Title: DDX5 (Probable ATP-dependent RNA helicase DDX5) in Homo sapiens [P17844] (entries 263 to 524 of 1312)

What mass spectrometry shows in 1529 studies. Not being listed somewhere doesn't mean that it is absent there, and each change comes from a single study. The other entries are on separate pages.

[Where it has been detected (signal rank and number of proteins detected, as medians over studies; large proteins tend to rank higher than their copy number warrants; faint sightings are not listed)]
NB1 cells  #260 of 8300 (2 studies, 150 to 380)
luminal progenitor cells  #220 of 5800 (1 study)
KCNR cells  #270 of 8700 (1 study)
MDA-MB-231 cells  #190 of 4100 (40 studies, middle half 120 to 280)
double-positive cells  #220 of 5800 (1 study)
SW1990 cells  #250 of 7000 (1 study)
CHME3 cells  #180 of 3800 (1 study)
SiHa cells  #110 of 1400 (1 study)
U-937 cells  #210 of 4900 (7 studies, 69 to 650)
NIH:OVCAR-3 cells  #210 of 4900 (1 study)
HT-1080 cells  #210 of 5000 (5 studies, 70 to 270)
neural progenitor cells  #230 of 5700 (5 studies, 91 to 400)
SW480 and SW620 cells  #180 of 3700 (1 study)
CD34+ hematopoietic stem/progenitor cells  #250 of 7000 (1 study)
A673 cells  #230 of 5900 (2 studies, 170 to 290)
HUVEC-CS cells  #230 of 5900 (1 study)
Huh7 cells  #240 of 6500 (14 studies, middle half 200 to 300)
MCF7 and T47D cells  #260 of 7400 (1 study)
IMR-90 cells  #260 of 7500 (1 study)
Panc-1 cells  #220 of 5300 (9 studies, middle half 200 to 350)
SU-DIPGXIII cells  #160 of 2600 (1 study)
NCI-H838 cells  #170 of 3100 (1 study)
glioma stem cells  #260 of 7000 (3 studies, 190 to 290)
LNCaP AI cells  #250 of 6700 (1 study)
22Rv1 cells  #220 of 5100 (9 studies, middle half 170 to 370)
SK-MEL-2 cells  #250 of 6600 (1 study)
HEK293T cells (Homo sapiens with Human immunodeficiency virus 1)  #87 of 800 (1 study)
HPNE cells  #220 of 4900 (1 study)
liver sinusoidal endothelial cells  #260 of 6800 (1 study)
Huh7 cells (Homo sapiens with SARS coronavirus)  #250 of 6500 (1 study)
OMM2.5 cells  #180 of 3400 (1 study)
SK-N-SH cells (Homo sapiens with Japanese encephalitis virus)  #180 of 3200 (1 study)
iPS cells  #180 of 3400 (5 studies, 85 to 220)
medulloblastoma  #280 of 7700 (2 studies, 190 to 360)
triple-negative breast cancer cells  #150 of 2300 (1 study)
SQ20B cells  #180 of 3200 (1 study)
ChiPS4 cells  #200 of 3900 (1 study)
AMO-1 cells  #200 of 3900 (2 studies, 48 to 350)
THP-1 cells  #210 of 4400 (20 studies, middle half 140 to 280)
RT-112 cells  #160 of 2600 (2 studies, 79 to 240)
neurons  #240 of 5800 (1 study)
ALL-SIL cells  #180 of 3300 (1 study)
AC16 cells  #260 of 6500 (2 studies, 65 to 450)
GAMG cells  #270 of 7000 (2 studies, 250 to 290)
A-498 cells  #240 of 5300 (2 studies, 140 to 340)
LOUCY cells  #200 of 3600 (1 study)
SK-N-SH cells (Homo sapiens with West Nile virus)  #180 of 3200 (1 study)
cervical squamous cell carcinoma cells  #260 of 6300 (1 study)
BT-474 cells  #250 of 5800 (4 studies, 120 to 640)
GSC456 glioblastoma stem cells  #280 of 7000 (1 study)
A2780 cells  #260 of 6100 (4 studies, 120 to 480)
Caco-2 cells (Homo sapiens with Severe acute respiratory syndrome coronavirus 2)  #240 of 5100 (4 studies, 140 to 470)
NCI-H929 cells  #310 of 8500 (1 study)
iPSC-derived podocytes  #200 of 3400 (1 study)
HFFF-TERT fibroblasts (Homo sapiens with Human betaherpesvirus 5)  #280 of 7000 (2 studies, 230 to 330)
A431 cells  #260 of 6200 (4 studies, 42 to 680)
HFF-1 cells (Homo sapiens with Human betaherpesvirus 5)  #240 of 5100 (1 study)
glioblastoma stem cells  #180 of 2900 (2 studies, 69 to 300)
Huh7 cells (Homo sapiens with MERS coronavirus)  #280 of 6900 (1 study)
HL-60 cells  #230 of 4600 (6 studies, 85 to 1400)
HD-MB03 cells  #230 of 4300 (2 studies, 150 to 310)
ventricular zone  #180 of 2600 (1 study)
KBM-7 cells  #300 of 7500 (1 study)
hTERT RPE-1 cells  #300 of 7100 (3 studies, 160 to 330)
iPSC-derived astrocytes (Homo sapiens with JC polyomavirus)  #300 of 7600 (1 study)
ES-2 cells  #240 of 4800 (1 study)
SiHa cells (Homo sapiens with Human papillomavirus type 16)  #220 of 3900 (1 study)
Hs 766T cells  #170 of 2400 (2 studies, 170 to 180)
HMC3 cells  #320 of 8200 (1 study)
HFFF-TERT fibroblasts (Homo sapiens with Vaccinia virus)  #300 of 6900 (2 studies, 210 to 390)
iPSC-derived cardioids  #240 of 4600 (1 study)
RPE1 cells  #200 of 3000 (5 studies, 140 to 440)
leukemic stem/progenitor cells  #320 of 7800 (1 study)
SNU-423 cells  #300 of 6600 (1 study)
AGS cells  #270 of 5300 (3 studies, 200 to 280)
Caco-2 cells  #250 of 4500 (7 studies, 130 to 1400)
endothelial cells  #190 of 2700 (2 studies, 180 to 200)
metastatic tumor  #170 of 2100 (1 study)
MKL-1 cells (Homo sapiens with Merkel cell polyomavirus)  #230 of 3900 (1 study)
ABC-1 cells  #220 of 3300 (1 study)
A549 cells (Homo sapiens with Simian adenovirus Y25 with Severe acute respiratory syndrome coronavirus 2)  #300 of 6400 (1 study)
IMR-32 cells  #210 of 3200 (1 study)
RMG-1 cells  #190 of 2500 (1 study)
SCC61 cells  #220 of 3300 (1 study)
Patu-T cells  #200 of 2800 (1 study)
KM12SM cells  #310 of 6700 (1 study)
WPMY-1 cells  #210 of 3100 (1 study)
KGN cells  #240 of 4100 (3 studies, 210 to 740)
astrocytes  #240 of 4000 (3 studies, 76 to 310)
mobilized peripheral blood CD34+ cells  #350 of 8300 (1 study)
astrocytes (Homo sapiens with Human immunodeficiency virus 1 with Severe acute respiratory syndrome coronavirus 2)  #290 of 5600 (1 study)
TIG-3 cells  #310 of 6700 (1 study)
pancreatic duct-like organoids  #280 of 5200 (2 studies, 150 to 400)
diffuse intrinsic pontine glioma cells  #200 of 2600 (1 study)
ovarian clear cell carcinoma cells  #300 of 6100 (1 study)
imBMEP-A cells  #230 of 3500 (1 study)
HMy2.C1R cells  #340 of 7700 (1 study)
mammary epithelial and breast cancer cell lines  #260 of 4300 (1 study)
HEK293T cells (Homo sapiens with Human immunodeficiency virus 2)  #110 of 820 (1 study)
JSQ-3 cells  #230 of 3300 (1 study)
LNCaP cells  #280 of 5000 (8 studies, middle half 260 to 310)
melanoma  #340 of 7300 (3 studies, 220 to 870)
olfactory neuroepithelial cells  #220 of 2900 (1 study)
H1688 cells  #190 of 2200 (1 study)
naive pluripotent stem cells  #260 of 4300 (1 study)
SK-MEL-239 cells  #280 of 4700 (1 study)
RCC4 cells  #320 of 6300 (1 study)
lentoid bodies  #380 of 8700 (1 study)
HepG2 cells  #310 of 5700 (22 studies, middle half 210 to 390)
low-density neutrophils  #230 of 3200 (1 study)
H226 cells  #230 of 3100 (1 study)
mesangial cells  #340 of 6800 (1 study)
kidney tubular epithelial cells  #400 of 9200 (1 study)
epithelial cells  #220 of 2900 (1 study)
HCC827 cells  #280 of 4500 (2 studies, 220 to 340)
Hep3B2.1-7 cells  #340 of 6600 (1 study)
LN-18 cells  #200 of 2300 (1 study)
DKFZ-BT40 cells  #320 of 5600 (1 study)
ACH-3P cells  #210 of 2600 (1 study)
pericytes  #340 of 6500 (1 study)
fibroblasts (Homo sapiens with Murine respirovirus)  #360 of 7300 (1 study)
NCI-H1568 cells  #360 of 7200 (1 study)
HFFF-TERT fibroblasts  #350 of 6900 (2 studies, 250 to 450)
Ishikawa cells  #310 of 5400 (2 studies, 100 to 520)
NCI-H2030 cells  #320 of 5600 (2 studies, 130 to 510)
JJN-3 cells  #390 of 8400 (1 study)
telencephalic organoids  #330 of 5900 (1 study)
brain organoids (Homo sapiens with Oropouche virus)  #310 of 5200 (1 study)
DAOY cells  #330 of 5900 (2 studies, 250 to 410)
proximal tubular epithelial cells  #350 of 6400 (1 study)
brainstem organoids  #240 of 3000 (1 study)
AsPC-1 cells  #280 of 4000 (3 studies, 170 to 310)
peripheral blood leukocytes  #280 of 4100 (1 study)
HPAC cells  #220 of 2400 (3 studies, 130 to 320)
THP-1 cells (Homo sapiens with Mycobacterium marinum)  #250 of 3100 (1 study)
HEK293A cells  #300 of 4400 (1 study)
CD4+CCR6+ T cells  #320 of 5000 (1 study)
JHOC-5 cells  #380 of 6900 (2 studies, 260 to 490)
urothelial cells  #390 of 7500 (1 study)
pancreatic stellate cells  #300 of 4200 (1 study)
SUIT-2.028 cells  #190 of 1700 (1 study)
cholangiocytes  #400 of 7500 (1 study)
A375R cells  #340 of 5600 (1 study)
HFFF-TERT fibroblasts (Homo sapiens with human cytomegalovirus)  #350 of 5800 (1 study)
MRC-5 cells  #320 of 4700 (2 studies, 180 to 460)
Capan-2 cells  #230 of 2400 (3 studies, 140 to 340)
iPSC-derived cardiomyocyte differentiation culture  #310 of 4400 (1 study)
dermal lymphatic endothelial cells  #320 of 4600 (1 study)
HBEC3-KT cells  #320 of 4600 (1 study)
cerebral organoids  #340 of 5400 (9 studies, middle half 180 to 520)
fibroblasts (Homo sapiens with human cytomegalovirus)  #380 of 6600 (1 study)
HCC38 cells  #150 of 960 (1 study)
pancreatic β-like cell spheroids  #230 of 2400 (1 study)
LM3 cells  #340 of 5300 (1 study)
GP2d cells  #370 of 6200 (1 study)
IGROV1 cells  #340 of 5200 (1 study)
intermediate monocytes  #300 of 4100 (1 study)
renal proximal tubular epithelial cells (Homo sapiens with BK polyomavirus)  #410 of 7500 (1 study)
lymphoblastoid cells  #290 of 3600 (2 studies, 270 to 310)
renal proximal tubular epithelial cells  #420 of 7500 (1 study)
DKFZ-BT66 cells  #360 of 5700 (1 study)
HPAF-II cells  #300 of 3800 (2 studies, 170 to 420)
CFPAC-1 cells  #220 of 2200 (2 studies)
cancer-associated fibroblasts  #390 of 6700 (2 studies, 290 to 500)
urothelial cells (Homo sapiens with BK polyomavirus)  #420 of 7500 (1 study)
LPS141 cells  #400 of 6600 (1 study)
MFM223 and MDA-MB-231 cells  #410 of 6900 (1 study)
HFFF2 cells  #400 of 6700 (1 study)
bone marrow-derived mesenchymal stromal cells  #120 of 650 (1 study)
nasal epithelium ALI culture (Homo sapiens with Severe acute respiratory syndrome coronavirus 2)  #320 of 4300 (1 study)
OKF6/TERT1 cells  #320 of 4100 (1 study)
786-O cells  #210 of 1900 (2 studies, 120 to 310)
OVCAR-8 cells  #380 of 6000 (3 studies, 170 to 570)
hCMEC/D3 cells  #370 of 5500 (2 studies, 300 to 430)
AML cells  #380 of 5800 (4 studies, 220 to 870)
BeWo b30 cells  #310 of 4000 (1 study)
OCI cells  #270 of 2900 (1 study)
ARPE-19 cells  #400 of 6600 (2 studies, 400 to 410)
retinal pigment epithelium  #420 of 7100 (1 study)
pancreatic neuroendocrine neoplasm  #420 of 7000 (1 study)
SK-N-BE(2)-C cells  #340 of 4700 (1 study)
H1975 cells  #270 of 3000 (1 study)
PNT1A cells  #360 of 5300 (1 study)
astrocytes (Homo sapiens with Severe acute respiratory syndrome coronavirus 2)  #370 of 5600 (1 study)
H441 cells  #440 of 7600 (3 studies, 200 to 680)
BxPC-3 cells  #300 of 3300 (3 studies, 130 to 300)
nasal epithelium ALI culture  #340 of 4300 (1 study)
iPSC-derived midbrain progenitor cells  #420 of 6700 (1 study)
MDA-MB-231-LM2 cells  #390 of 5600 (1 study)
kidney tubules  #370 of 5000 (1 study)
fibroblasts  #400 of 5700 (6 studies, 36 to 580)
bronchial epithelial cells (Homo sapiens with Severe acute respiratory syndrome coronavirus 2)  #390 of 5400 (1 study)
MRC-5 cells (Homo sapiens with Simian adenovirus Y25 with Severe acute respiratory syndrome coronavirus 2)  #410 of 5900 (1 study)
iPSC-derived microglia  #370 of 4800 (4 studies, 150 to 1300)
brain endothelial cells  #500 of 8500 (1 study)
valve interstitial cells  #470 of 7600 (1 study)
LNCaP-abl cells  #240 of 1900 (1 study)
neuroepithelial stem cells  #310 of 3200 (1 study)
trophoblast stem cells  #360 of 4400 (1 study)
intracellular in epithelial cells (Pseudomonas aeruginosa with Homo sapiens)  #360 of 4200 (1 study)
adipose-derived stem cells  #300 of 3100 (1 study)
PeTa cells  #330 of 3700 (1 study)
H460 cells  #380 of 4800 (2 studies, 220 to 540)
SK-HEP-1 cells  #330 of 3600 (1 study)
umbilical vein endothelial cells  #360 of 4100 (6 studies, 170 to 610)
T cells  #340 of 3700 (7 studies, 120 to 1200)
pleura  #410 of 5500 (1 study)
HUVEC  #440 of 6300 (6 studies, 310 to 600)
HFF-1 cells (Homo sapiens with Monkeypox virus)  #310 of 3000 (1 study)
cortical organoids  #390 of 4800 (5 studies, 280 to 550)
colon organoids  #330 of 3300 (3 studies, 230 to 580)
BT-20 cells  #440 of 6000 (2 studies, 170 to 710)
bronchial epithelial cells (Homo sapiens with Severe acute respiratory syndrome-related coronavirus)  #420 of 5400 (1 study)
dermal microvascular endothelial cells  #470 of 6700 (2 studies, 290 to 650)
Tig120 fibroblasts  #340 of 3500 (1 study)
iPSC-derived endothelial cells  #470 of 6700 (1 study)
naive T cells  #420 of 5400 (1 study)
cortical neurons  #270 of 2200 (1 study)
RPTEC/TERT1 cells  #330 of 3300 (2 studies, 290 to 380)
UMRC-2 cells  #280 of 2400 (1 study)
Calu-3 cells  #500 of 7400 (2 studies, 200 to 800)
iPSC-derived cardiomyocytes  #400 of 4600 (8 studies, middle half 240 to 630)
peripheral blood mononuclear cells  #450 of 5900 (5 studies, 140 to 1200)
lung endothelial cells  #540 of 8500 (1 study)
pancreatic ductal adenocarcinoma cells  #220 of 1400 (1 study)
C3A cells  #340 of 3400 (1 study)
ovarian carcinoma  #390 of 4400 (1 study)
THP-1 macrophages  #410 of 4800 (9 studies, middle half 260 to 470)
MNT-1 cells  #450 of 5800 (2 studies, 400 to 500)
oral squamous cell carcinoma  #400 of 4600 (1 study)
92-1 cells  #320 of 2900 (1 study)
143B cells  #400 of 4500 (1 study)
meibomian gland carcinoma cells  #370 of 3800 (1 study)
kidney endothelial cells  #560 of 8500 (1 study)
RERF-LC-KJ cells  #340 of 3300 (1 study)
HFF-1 cells  #410 of 4700 (4 studies, 280 to 680)
Caki-1 cells  #280 of 2200 (3 studies, 80 to 360)
lung microvascular endothelial cells  #410 of 4600 (1 study)
H1299 cells  #520 of 7300 (3 studies, 130 to 1200)
bone marrow mesenchymal stem cells  #390 of 4000 (3 studies, 330 to 530)
intrahepatic cholangiocarcinoma cell lines  #320 of 2700 (1 study)
esophageal epithelium  #310 of 2500 (1 study)
blastocyst  #460 of 5800 (1 study)
BT12 cells  #300 of 2400 (1 study)
H1944 cells  #320 of 2700 (1 study)
hepatic stellate cells  #490 of 6400 (1 study)
lung tumor  #420 of 4700 (5 studies, 220 to 980)
MUTZ-3 cells  #400 of 4200 (1 study)
mesenchymal stem cells  #430 of 4800 (4 studies, 130 to 640)
endothelial colony forming cells  #560 of 8300 (1 study)
metastatic pancreatic ductal adenocarcinoma tumor  #520 of 7000 (1 study)
MDA-MB-436 cells  #250 of 1600 (1 study)
bronchial epithelial cells  #380 of 3700 (3 studies, 330 to 390)
foreskin fibroblasts  #340 of 3000 (3 studies, 280 to 400)
bone marrow plasma cells  #440 of 4900 (2 studies, 190 to 700)
Calu-3 cells (Homo sapiens with Severe acute respiratory syndrome coronavirus 2)  #550 of 7400 (4 studies, 180 to 940)
CD34+ bone marrow cells  #410 of 4100 (1 study)
WI-38 cells  #320 of 2500 (1 study)
peripheral blood AML blasts  #470 of 5500 (1 study)
NCM460 cells  #230 of 1300 (1 study)
peripheral blood leukemia cells  #480 of 5600 (3 studies, 420 to 500)
conventional CD4+ T cells  #350 of 3000 (1 study)